**CFDP1 – Craniofacial development protein 1 in Sus scrofa [A0A287BBX9]**

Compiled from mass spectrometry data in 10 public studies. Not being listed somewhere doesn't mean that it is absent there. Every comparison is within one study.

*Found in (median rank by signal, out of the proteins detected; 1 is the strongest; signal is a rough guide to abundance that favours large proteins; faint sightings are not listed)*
- pancreatic ductal organoids  rank 2100 of 8300 (1 study)
- endometrium  rank 2200 of 5100 (1 study)
- heart left ventricle  rank 1900 of 3500 (1 study)
- pancreas  rank 2700 of 6500 (2 studies, 2000 to 3300)
- lung  rank 2900 of 6100 (1 study)
- liver  rank 2800 of 5600 (1 study)
- lung  rank 2600 of 4600 (1 study)
- anterior pituitary cells  rank 3200 of 6400 (1 study)
- pituitary gland  rank 3900 of 6400 (1 study)